== Mus musculus Araf Serine/threonine-protein kinase A-Raf ==

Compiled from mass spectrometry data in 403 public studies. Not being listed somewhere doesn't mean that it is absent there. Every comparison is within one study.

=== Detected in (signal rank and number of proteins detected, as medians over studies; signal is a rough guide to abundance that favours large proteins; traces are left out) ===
• glomeruli [no. 1500 of 9700 (1 study)]
• midbrain [no. 1100 of 5100 (1 study)]
• nucleus pulposus [no. 1100 of 4300 (1 study)]
• MIN6 cells [no. 1300 of 5600 (2 studies)]
• small cell lung cancer cells [no. 1500 of 5700 (1 study)]
• immortalized macrophages [no. 1400 of 4900 (1 study)]
• tenocytes [no. 1700 of 6200 (1 study)]
• bone marrow [no. 1900 of 7600 (2 studies, 1700 to 2100)]
• primary neurons [no. 2100 of 9200 (1 study)]
• lymph node T cells [no. 1800 of 7000 (1 study)]
• sciatic nerve [no. 1800 of 6400 (5 studies, 1500 to 2400)]
• gonadal adipose tissue [no. 1800 of 6400 (1 study)]
• podocytes [no. 1700 of 5500 (2 studies, 1500 to 1900)]
• large intestine [no. 2100 of 7300 (1 study)]
• IMG microglial cells [no. 2200 of 7700 (2 studies, 590 to 3800)]
• CD4+ T cells [no. 2100 of 7100 (7 studies, 1400 to 3100)]
• naive CD4+ T cells [no. 1700 of 4200 (2 studies, 1300 to 2100)]
• B cells [no. 2000 of 6000 (3 studies, 1700 to 2200)]
• brainstem [no. 1900 of 5000 (2 studies, 1700 to 2000)]
• lung tumor [no. 2000 of 5500 (1 study)]
• splenic red pulp macrophages [no. 2200 of 6400 (1 study)]
• natural killer cells [no. 1900 of 4600 (2 studies, 1500 to 2200)]
• naive CD8+ T cells [no. 1900 of 4700 (2 studies, 1600 to 2200)]
• glomerulus [no. 2000 of 5100 (4 studies, 1300 to 3900)]
• γδT17 cells [no. 2200 of 6100 (1 study)]
• spleen [no. 2400 of 7000 (10 studies, middle half 2100 to 2600)]
• CD8+ T cells [no. 2400 of 6800 (9 studies, middle half 2000 to 3400)]
• cerebral cortex [no. 2200 of 5600 (12 studies, middle half 1800 to 3100)]
• hypothalamus [no. 2300 of 6000 (7 studies, 800 to 2700)]
• cerebellum [no. 2300 of 6000 (7 studies, 1700 to 3800)]
• brain [no. 2300 of 5800 (32 studies, middle half 1600 to 2900)]
• adipose tissue [no. 2400 of 6500 (1 study)]
• thoracic aorta [no. 2700 of 7900 (1 study)]
• C2C12 cells [no. 2600 of 7200 (1 study)]
• cortex [no. 2500 of 6700 (1 study)]
• hepatocytes [no. 2300 of 5400 (4 studies, 1300 to 2800)]
• subcutaneous adipose tissue [no. 2900 of 8700 (1 study)]
• T-cell blasts [no. 2000 of 4100 (1 study)]
• hippocampus [no. 2200 of 4900 (30 studies, middle half 1900 to 2800)]
• immortalized bone marrow-derived macrophages [no. 2300 of 5400 (2 studies, 1300 to 3300)]
• thalamus [no. 3000 of 8800 (1 study)]
• activated B cells [no. 2800 of 7800 (2 studies, 2500 to 3100)]
• induced regulatory T cells [no. 1900 of 3800 (1 study)]
• primary myoblasts [no. 2400 of 6000 (1 study)]
• ileum [no. 2500 of 6100 (1 study)]
• visceral adipose tissue [no. 3000 of 8700 (1 study)]
• kidney tubules [no. 2500 of 6100 (2 studies, 2100 to 2900)]
• liver [no. 2300 of 5300 (63 studies, middle half 2100 to 2500)]
• MH22a cells [no. 2600 of 6300 (1 study)]
• Th17 cells [no. 2200 of 4600 (2 studies, 1900 to 2500)]
• bone marrow neutrophils [no. 2100 of 4200 (1 study)]
• nucleus accumbens [no. 1900 of 3500 (2 studies, 1000 to 2800)]
• spinal cord [no. 1900 of 3300 (3 studies, 1500 to 1900)]
• cytotoxic T cells [no. 2600 of 6600 (5 studies, 2100 to 2900)]
• LM3 cells [no. 2500 of 5800 (1 study)]
• bone marrow inflammatory monocytes [no. 2700 of 6700 (1 study)]
• striatum [no. 2500 of 5700 (7 studies, 1000 to 3100)]
• mast cells [no. 2700 of 6600 (1 study)]
• proximal colon [no. 2600 of 5900 (1 study)]
• reprogrammed hepatocytes [no. 2100 of 3800 (1 study)]
• distal colon [no. 2600 of 6000 (1 study)]
• dorsal root ganglion [no. 3200 of 8800 (2 studies, 2500 to 3800)]
• kidney [no. 2600 of 5900 (16 studies, middle half 2400 to 3200)]
• spleen B cells [no. 2600 of 5900 (2 studies, 2100 to 3100)]
• spermatogonia [no. 2900 of 7300 (1 study)]
• small intestine [no. 2600 of 6000 (2 studies, 1700 to 3500)]
• marginal zone B cells [no. 2400 of 4900 (1 study)]
• splenic marginal zone B cells [no. 2400 of 4900 (1 study)]
• lung adenocarcinoma cells [no. 2500 of 5500 (1 study)]
• cultured hippocampal neurons [no. 2300 of 4400 (1 study)]
• diaphragm [no. 2700 of 6100 (1 study)]
• jejunum [no. 3000 of 7600 (2 studies, 2800 to 3300)]
• circle of Willis [no. 2200 of 4000 (1 study)]
• activated CD4+ T cells [no. 2400 of 4600 (2 studies, 2100 to 2700)]
• Th2 cells [no. 3000 of 7200 (2 studies, 1700 to 4300)]
• kidney glomerulus [no. 3300 of 8800 (1 study)]
• muscle [no. 2100 of 3500 (1 study)]
• peritoneal macrophages [no. 2900 of 6800 (1 study)]
• E0771 cells [no. 2700 of 6000 (1 study)]
• hepatoma cells [no. 3300 of 8600 (1 study)]
• cortical neurons [no. 2800 of 6000 (5 studies, 1500 to 4100)]
• pancreas [no. 3100 of 7400 (2 studies)]
• dentate gyrus [no. 2500 of 4700 (1 study)]
• alveolar type 2 cells [no. 2200 of 3700 (1 study)]
• bEnd.3 cells [no. 2700 of 5300 (2 studies, 2400 to 2900)]
• lung [no. 3100 of 7400 (8 studies, middle half 2700 to 3300)]
• Paneth cells [no. 2500 of 4600 (1 study)]
• posterior presomitic mesoderm [no. 3100 of 7400 (1 study)]
• colon (Mus musculus with Citrobacter rodentium) [no. 2500 of 4700 (1 study)]
• skin fibroblasts [no. 2700 of 5400 (1 study)]
• spinal cord macrophages [no. 3400 of 8400 (1 study)]
• Paneth cells (Mus musculus with Salmonella enterica) [no. 2500 of 4600 (1 study)]
• embryonic stem cells [no. 3000 of 6600 (10 studies, middle half 2400 to 4100)]
• retina [no. 2900 of 6100 (5 studies, 2200 to 3500)]
• lung neutrophils [no. 2400 of 4200 (1 study)]
• pancreatic cancer organoids [no. 2700 of 5100 (1 study)]
• somites [no. 3300 of 7500 (1 study)]
• anterior presomitic mesoderm [no. 3300 of 7500 (1 study)]
• AML cells [no. 2900 of 5600 (1 study)]
• colon epithelial cells [no. 3200 of 6800 (3 studies, 2800 to 4300)]
• prefrontal cortex [no. 3000 of 6200 (3 studies, 2600 to 3500)]
• NIH-3T3 cells [no. 3000 of 6200 (2 studies, 2700 to 3400)]
• hippocampal neurons [no. 3400 of 8000 (1 study)]
• ventral tegmental area [no. 2200 of 3200 (1 study)]
• Hoxb8-derived macrophages [no. 2800 of 5100 (2 studies, 2600 to 3100)]
• pancreatic islets [no. 3000 of 5900 (5 studies, 1700 to 4200)]
• sperm [no. 2700 of 4600 (2 studies, 2100 to 3200)]
• glomerular endothelial cells [no. 2500 of 4000 (1 study)]
• hematopoietic progenitor cells [no. 3200 of 6600 (1 study)]
• bone marrow-derived macrophages [no. 3200 of 6300 (6 studies, 1200 to 3900)]
• thymus [no. 3500 of 7800 (3 studies, 1800 to 3800)]
• paw skin [no. 3300 of 6900 (2 studies, 3200 to 3500)]
• neural retina [no. 3200 of 6200 (2 studies, 2900 to 3400)]
• spinal cord neural stem cells [no. 3000 of 5400 (1 study)]
• RAW264.7 cells [no. 2900 of 5300 (3 studies, 2600 to 3100)]
• corpus callosum [no. 2900 of 5100 (2 studies, 2400 to 3300)]
• cortical astrocytes [no. 3300 of 6500 (1 study)]
• brown adipose tissue [no. 3000 of 5400 (4 studies, 2000 to 3800)]
• stomach [no. 3600 of 7700 (3 studies, 1700 to 4100)]
• GT1-7 cells [no. 2500 of 3700 (1 study)]
• frontal cortex [no. 3100 of 5400 (2 studies, 2200 to 3900)]
• gastric epithelial cells [no. 2800 of 4400 (1 study)]
• NCU10K cells [no. 2500 of 3600 (1 study)]
• epididymal white adipose tissue [no. 2900 of 4800 (3 studies, 2300 to 3800)]
• calvarial osteoblasts [no. 3000 of 4800 (1 study)]
• colon [no. 3300 of 6100 (6 studies, 1800 to 4400)]
• lineage-negative bone marrow cells [no. 2700 of 4000 (1 study)]
• gonadal white adipocytes [no. 3800 of 7600 (1 study)]
• left ventricle [no. 3000 of 5000 (2 studies, 2400 to 3700)]
• pancreatic cancer cells [no. 3600 of 7100 (1 study)]
• aorta [no. 3000 of 4600 (2 studies, 2800 to 3100)]
• testis [no. 4100 of 8900 (2 studies, 3700 to 4600)]
• peritoneal exudate cells [no. 3000 of 4700 (1 study)]
• liver sinusoidal endothelial cells [no. 3500 of 6500 (1 study)]
• intestinal organoids [no. 3200 of 5300 (2 studies, 2800 to 3600)]
• Hepa 1-6 cells [no. 2900 of 4500 (1 study)]
• skeletal muscle [no. 3100 of 5100 (4 studies, 1900 to 4000)]
• fibroblasts [no. 3900 of 7900 (1 study)]
• forebrain [no. 3800 of 7600 (1 study)]
• embryonic fibroblasts [no. 3600 of 6600 (14 studies, middle half 2500 to 4100)]
• mIMCD3 cells [no. 3300 of 5500 (1 study)]
• peritoneal mast cells [no. 3000 of 4700 (1 study)]
• T cells [no. 3700 of 6800 (2 studies, 3600 to 3700)]
• N9 microglia [no. 3600 of 6300 (1 study)]
• cecum [no. 2900 of 4200 (1 study)]
• heart left ventricle [no. 3200 of 5100 (1 study)]
• cancer-associated fibroblasts [no. 3400 of 5500 (1 study)]
• intestinal epithelial cells [no. 3900 of 7300 (1 study)]
• heart [no. 3200 of 4900 (9 studies, middle half 2800 to 3400)]
• cardiomyocytes [no. 3400 of 5500 (1 study)]
• subcutaneous white adipose tissue [no. 3600 of 6100 (3 studies, 2100 to 4500)]
• astrocytes [no. 3600 of 6200 (1 study)]
• gastruloids [no. 3400 of 5500 (1 study)]
• ovary [no. 3900 of 6900 (2 studies, 3000 to 4800)]
• B16 cells [no. 3500 of 5600 (1 study)]
• NSC-34 cells [no. 3800 of 6300 (1 study)]
• intestine [no. 4200 of 7800 (2 studies, 3700 to 4700)]
• MutuDC cells [no. 3800 of 6400 (1 study)]
• muscle stem cells [no. 4000 of 6900 (1 study)]
• iKras PDAC cells [no. 3500 of 5100 (1 study)]
• cultured microglia [no. 4100 of 7000 (1 study)]
• BMA3.1A7 cells [no. 3700 of 5500 (1 study)]
• B16-F10 cells [no. 4200 of 7400 (1 study)]
• lung fibroblasts [no. 4200 of 7100 (1 study)]
• microglia [no. 4100 of 6700 (6 studies, 2700 to 6600)]
• J774A.1 cells [no. 3900 of 5900 (1 study)]
• head [no. 3900 of 5800 (1 study)]
• BV-2 cells [no. 4300 of 7100 (2 studies, 4100 to 4500)]
• blood progenitor cells [no. 4700 of 8300 (1 study)]
• embryo [no. 3900 of 5700 (1 study)]
• ML-1 cells [no. 4400 of 7000 (1 study)]
• brain endothelial cells [no. 4500 of 7200 (1 study)]
• hippocampal graft (Homo sapiens with Mus musculus) [no. 4800 of 7600 (1 study)]
• colon epithelium (Mus musculus with Citrobacter rodentium) [no. 4400 of 6300 (1 study)]
• spinal cord stem cell cultures [no. 5000 of 7700 (1 study)]
• spermatocytes [no. 4800 of 7000 (1 study)]

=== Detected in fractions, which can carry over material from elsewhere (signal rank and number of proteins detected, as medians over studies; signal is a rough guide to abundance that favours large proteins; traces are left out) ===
• T-cell blasts, exosomes [no. 510 of 3100 (1 study)]
• T-cell blasts, T-cell immunological synaptosomes [no. 540 of 3300 (1 study)]
• liver, extracellular matrix [no. 700 of 2800 (1 study)]
• striatum, synaptosomes [no. 1600 of 7800 (1 study)]

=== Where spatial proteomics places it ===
• actin cytoskeleton [E14TG2a cells]
• cytoplasm [liver]

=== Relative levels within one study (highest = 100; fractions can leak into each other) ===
• podocytes 100, glomerular endothelial cells 32, mesangial cells 29
• brain 100, liver 68, stomach 68, gonadal adipose tissue 65, down to heart 30
• sciatic nerve 100, dorsal spinal cord 73, dorsal root ganglion 51, paw skin 29
• fractions of neural stem cells: cytosol 100, whole 99, nucleus 46
• septum 100, striatum 86, tectum 72, cerebellum 62, down to frontal cortex 36
• fractions of 4T1 cells: large extracellular vesicles 100, blebbisomes 93, small extracellular vesicles 87, motile vesicles 36, down to 2800 g pellet 18

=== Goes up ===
• Ctu1 knockout vs control, both with 50 nM rapamycin — mouse EPP2 pancreatic cancer cells with doxycycline-induced Cas9 — 1.6x (n=5)
• ethanol vs untreated, in wild-type cells — mouse kidney medullary (KM) cells — 2x (n=3)
• IgE, IL-4 and IL-33 vs untreated — cultured primary mouse mast cells — 1.6x (n=4)

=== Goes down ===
• wild-type C. rodentium-attached cells (6 dpi) vs uninfected — EpCAM+ colonic epithelial cells sorted from distal colon of C57BL/6 mice — 1.7x (n=3)
• CRM12 C. rodentium-attached cells (6 dpi) vs uninfected — EpCAM+ colonic epithelial cells sorted from distal colon of C57BL/6 mice — 1.6x (n=3)
• LPS (6 h) vs untreated, in MARCKS knockout cells — immortalized mouse macrophages with CRISPR MARCKS knockout — 1.6x (n=3)
• LPS (24 h) vs untreated, in MARCKS knockout cells — immortalized mouse macrophages with CRISPR MARCKS knockout — 1.5x (n=3)
• unilateral ureteral obstruction vs sham operation — kidney of adult mice — quantified only in Sham (n=5)
• 4F mini-oocytes (day 21) vs in vivo fully grown oocytes — oocyte-like cells (mini-oocytes) induced in culture from mouse embryonic stem cells vs fully grown oocytes collected from ovaries of mice — 1.7x (n=3)
• postnatal day 5 vs day 2 — oocytes isolated from mouse ovaries — 1.9x (n=6)
• early pachytene vs zygotene spermatocytes — sorted male germ cells from mouse testis — 2.7x (n=3)

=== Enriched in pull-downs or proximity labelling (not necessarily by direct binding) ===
• astrocyte TurboID pull-down vs tdTomato control pull-down, both PBS-injected — streptavidin pull-downs of biotinylated proteins from cortex of adult mice with astrocyte-specific AAV expression — 3.1x (n=3)
• astrocyte TurboID pull-down vs tdTomato control pull-down, both LPS-injected — streptavidin pull-downs of biotinylated proteins from cortex of adult mice with astrocyte-specific AAV expression — 4.6x (n=3)
• ATG7(2) pull-down vs empty vector pull-down — anti-FLAG pull-downs from Atg7 knockout mouse embryonic fibroblasts — 3.2x (n=3)
• PSD95 intrabody-TurboID vs control TurboID, wild-type mice, 1 month — biotinylated proteins captured from hippocampal CA1 pyramidal neurons of mice — 2.9x (n=4)
• PSD95 intrabody-TurboID vs control TurboID, wild-type mice, 6 months — biotinylated proteins captured from hippocampal CA1 pyramidal neurons of mice — 2.6x (n=4)
• PSD95 intrabody-TurboID vs control TurboID, AppNL-G-F mice, 6 months — biotinylated proteins captured from hippocampal CA1 pyramidal neurons of mice — 2.4x (n=4)
• PSD95-TurboID in stratum oriens vs control TurboID — biotinylated proteins captured from hippocampal CA1 of mice — 2.4x (n=4)
• PSD95 intrabody-TurboID vs control TurboID — biotinylated proteins captured from hippocampal CA1 pyramidal neurons of mice — 2.3x (n=4)
• RACK2 pull-down vs beads without RACK2 — pull-downs with avidin beads from mouse liver lysate — 2.7x (n=2)
• RACK2 pull-down vs beads without RACK2, both with 10 uM KIKIC peptide — pull-downs with avidin beads from mouse liver lysate — 3.1x (n=2)
• APEX2 labeling vs APEX2-negative control — streptavidin pull-downs from medial forebrain bundle of adult mice with APEX2 expressed in dopaminergic neurons — quantified only in MFB APEX2 (n=4)
• Advillin-Cre TurboID vs Cre-negative control, both given biotin water — streptavidin pull-downs from plantar paw skin of adult mice fed biotin water — 2.5x (n=9)
• PSD-targeted TurboID vs no TurboID — streptavidin pull-downs from somatosensory cortex of Sim1-Cre mice (layer 5 PT neurons) — 2.8x (n=2)
• APEX2 labeling vs APEX2-negative control — streptavidin pull-downs from ventral midbrain of adult mice with APEX2 expressed in dopaminergic neurons — quantified only in VM APEX2 (n=4)

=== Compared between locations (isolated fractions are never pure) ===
• MoVes vs small EVs — extracellular vesicles from mouse 4T1 breast cancer cells — 1.8x lower (n=3)
• MoVes vs large EVs — extracellular vesicles from mouse 4T1 breast cancer cells — 2.8x lower (n=3)
• isolated brain endothelial cells vs full brain tissue — Mus musculus — 5.8x lower (n=4)
• kidney vs brain — Mus musculus — 1.6x lower (n=2)
• kidney vs brain — Mus musculus — 1.7x lower (n=2)
• kidney vs liver, ZT7 — Mus musculus nuclear extract — 1.7x lower (n=3)
• liver vs brain — Mus musculus — 1.4x lower (n=2)
• lung vs liver, ZT7 — Mus musculus nuclear extract — 1.7x lower (n=3)
• nucleus vs whole cell input — mouse neural stem cells — 1.9x lower (n=4)
• nucleus vs cytosol — mouse neural stem cells — 2.1x lower (n=4)
• podocytes vs endothelial cells — Mus musculus — 3x higher (n=5)
• TIS vs parental cell lysate — Mus musculus T-cell blasts — 13x higher (n=3)
• exosomes vs parental cell lysate — Mus musculus T-cell blasts — 20x higher (n=3)
• TIS vs parental cell lysate — Mus musculus T-cell blasts — 8.6x higher (n=3)
• exosomes vs parental cell lysate — Mus musculus T-cell blasts — 21x higher (n=3)

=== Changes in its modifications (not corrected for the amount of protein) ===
• S157 phosphorylation (P04627): dexamethasone vs untreated, both insulin-stimulated — mouse 3T3-L1 adipocytes differentiated in culture — 2.1x higher (n=4)
• S157 phosphorylation (P04627): 72 h of epiblast-like cell induction vs untreated — mouse embryonic stem cells (E14TG2a) differentiated towards epiblast-like cells — 2.1x lower (n=4)
• S157 phosphorylation (P04627): Fgfr2 lacking exon 18 overexpression vs GFP — mouse NMuMG mammary epithelial cells stably expressing the indicated construct — 1.8x higher (n=4)
• S186 phosphorylation (P04627): insulin stimulation vs no insulin, both untreated — 3T3-L1 adipocytes differentiated in culture from fibroblasts — quantified only in control insulin (n=4)
• S186 phosphorylation (P04627): insulin (100 nM, 10 min) vs no insulin, in control cells — mouse 3T3-L1 adipocytes differentiated in culture — 11x higher (n=6)
• S186 phosphorylation (P04627): insulin (100 nM, 10 min) vs no insulin, in dexamethasone-treated cells — mouse 3T3-L1 adipocytes differentiated in culture — 29x higher (n=4)
• S186 phosphorylation (P04627): insulin (100 nM, 10 min) vs no insulin, in MPQ-treated cells — mouse 3T3-L1 adipocytes differentiated in culture — 13x higher (n=4)
• S186 phosphorylation (P04627): insulin (100 nM, 10 min) vs no insulin, in antimycin A-treated cells — mouse 3T3-L1 adipocytes differentiated in culture — 27x higher (n=4); this study has 5 more such comparisons
• S186 phosphorylation (P04627): ruxolitinib and EPO vs EPO alone, wild-type JAK2 — mouse Ba/F3 pro-B cells expressing JAK2 — quantified only in WT EPO (n=4)
• S186 phosphorylation (P04627): 30 min of epiblast-like cell induction vs untreated — mouse embryonic stem cells (E14TG2a) differentiated towards epiblast-like cells — quantified only in 30 min (n=4)
• S186 phosphorylation (P04627): 4OHT induction of cRAF-ErT2 (2 h) vs non-induced, both with DMSO — Erk1-knockout, Erk2-null mouse embryonic stem cells expressing analogue-sensitive Erk2 Q103A and inducible cRAF-ErT2 — 1.4x higher (n=3)
• S186 phosphorylation (UID11096): 0.1 Gy X-rays vs unirradiated, 4 h after irradiation — mouse IB10 embryonic stem cells — 5.3x lower (n=6)
• S186 phosphorylation (UID11096): 1 Gy X-rays vs unirradiated, 4 h after irradiation — mouse IB10 embryonic stem cells — 7.6x lower (n=6)
• S186 phosphorylation (P04627): Fgfr2 lacking exon 18 overexpression vs GFP — mouse NMuMG mammary epithelial cells stably expressing the indicated construct — 2.5x higher (n=4)
• S186 phosphorylation (P04627): Fgfr2 lacking exon 18 vs full-length Fgfr2 — mouse NMuMG mammary epithelial cells stably expressing the indicated construct — 3.3x higher (n=4)
• S255 phosphorylation (P04627): BCNU and auranofin (2 h) vs untreated, both without insulin — 3T3-L1 adipocytes differentiated in culture from fibroblasts — 2.1x lower (n=4)
• S255 phosphorylation (P04627): BCNU and auranofin (2 h) vs untreated, both stimulated with insulin — 3T3-L1 adipocytes differentiated in culture from fibroblasts — 1.9x lower (n=4)
• S255 phosphorylation (P04627): insulin stimulation vs no insulin, both untreated — 3T3-L1 adipocytes differentiated in culture from fibroblasts — 1.8x higher (n=4)
• S255 phosphorylation (P04627): insulin (100 nM, 10 min) vs no insulin, in control cells — mouse 3T3-L1 adipocytes differentiated in culture — 1.7x higher (n=6)
• S255 phosphorylation (P04627): insulin (100 nM, 10 min) vs no insulin, in dexamethasone-treated cells — mouse 3T3-L1 adipocytes differentiated in culture — 3.7x higher (n=4)
• S255 phosphorylation (P04627): insulin (100 nM, 10 min) vs no insulin, in MPQ-treated cells — mouse 3T3-L1 adipocytes differentiated in culture — 2x higher (n=4)
• S255 phosphorylation (P04627): insulin (100 nM, 10 min) vs no insulin, in antimycin A-treated cells — mouse 3T3-L1 adipocytes differentiated in culture — 1.9x higher (n=4)
• S255 phosphorylation (P04627): dexamethasone vs untreated, both unstimulated — mouse 3T3-L1 adipocytes differentiated in culture — 2.2x lower (n=4)
• S255 phosphorylation (P04627): MEK inhibitor vs DMSO — mouse Ba/F3 pro-B cells expressing JAK2 V617F — 22x higher (n=4)
• S255 phosphorylation (P04627): TrkC D240A;D242A knock-in vs wild type — cortex of 4-6 week-old mice — 1.3x higher (n=4)
• S255 phosphorylation (P04627): Fgfr2 lacking exon 18 overexpression vs GFP — mouse NMuMG mammary epithelial cells stably expressing the indicated construct — 2x higher (n=4)
• S262 phosphorylation (P04627): dexamethasone vs untreated, both unstimulated — mouse 3T3-L1 adipocytes differentiated in culture — 3.3x lower (n=4)
• S263 phosphorylation (P04627): insulin (100 nM, 10 min) vs no insulin, in antimycin A-treated cells — mouse 3T3-L1 adipocytes differentiated in culture — 2.9x higher (n=4)
• S580 phosphorylation (P04627): JAK2 V617F vs wild-type JAK2, both untreated — mouse Ba/F3 pro-B cells expressing JAK2 — 2.2x lower (n=4)
• S583 phosphorylation (P04627): ruxolitinib and EPO vs EPO alone, wild-type JAK2 — mouse Ba/F3 pro-B cells expressing JAK2 — 2.6x lower (n=4)
• T181 phosphorylation (P04627): insulin stimulation vs no insulin, both untreated — 3T3-L1 adipocytes differentiated in culture from fibroblasts — quantified only in control insulin (n=4)
• T181 phosphorylation (P04627): insulin (100 nM, 10 min) vs no insulin, in control cells — mouse 3T3-L1 adipocytes differentiated in culture — 11x higher (n=6)
• T181 phosphorylation (P04627): insulin (100 nM, 10 min) vs no insulin, in dexamethasone-treated cells — mouse 3T3-L1 adipocytes differentiated in culture — 29x higher (n=4)
• T181 phosphorylation (P04627): insulin (100 nM, 10 min) vs no insulin, in antimycin A-treated cells — mouse 3T3-L1 adipocytes differentiated in culture — 40x higher (n=4)
• T181 phosphorylation (P04627): chronic insulin vs untreated, both insulin-stimulated — mouse 3T3-L1 adipocytes differentiated in culture — 6.8x lower (n=4); this study has 4 more such comparisons
• T181 phosphorylation (P04627): JAK2 V617F vs wild-type JAK2, both untreated — mouse Ba/F3 pro-B cells expressing JAK2 — 4.2x higher (n=4)
• T181 phosphorylation (P04627): 30 min of epiblast-like cell induction vs untreated — mouse embryonic stem cells (E14TG2a) differentiated towards epiblast-like cells — quantified only in 30 min (n=4)
• T181 phosphorylation (P04627): 4OHT induction of cRAF-ErT2 (2 h) vs non-induced, both with DMSO — Erk1-knockout, Erk2-null mouse embryonic stem cells expressing analogue-sensitive Erk2 Q103A and inducible cRAF-ErT2 — 1.4x higher (n=3)
• T181 phosphorylation (P04627): Fgfr2 lacking exon 18 overexpression vs GFP — mouse NMuMG mammary epithelial cells stably expressing the indicated construct — quantified only in Fgfr2-dE18 (n=4)
• T181 phosphorylation (P04627): Fgfr2 lacking exon 18 vs full-length Fgfr2 — mouse NMuMG mammary epithelial cells stably expressing the indicated construct — quantified only in Fgfr2-dE18 (n=4)
• Y155 phosphorylation (P04627): antimycin A vs untreated, both insulin-stimulated — mouse 3T3-L1 adipocytes differentiated in culture — 2.3x higher (n=4)
• Y155 phosphorylation (P04627): 4OHT induction of cRAF-ErT2 (2 h) vs non-induced, both with DMSO — Erk1-knockout, Erk2-null mouse embryonic stem cells expressing analogue-sensitive Erk2 Q103A and inducible cRAF-ErT2 — 1.6x higher (n=3)
• Y155 phosphorylation (P04627): 1-NM-PP1 vs DMSO pretreatment, both with 4OHT induction — Erk1-knockout, Erk2-null mouse embryonic stem cells expressing analogue-sensitive Erk2 Q103A and inducible cRAF-ErT2 — 1.4x lower (n=3)
• Y155 phosphotyrosine (P04627): Fgfr2 lacking exon 18 vs full-length Fgfr2 — mouse NMuMG mammary epithelial cells stably expressing the indicated construct — 5.9x higher (n=3)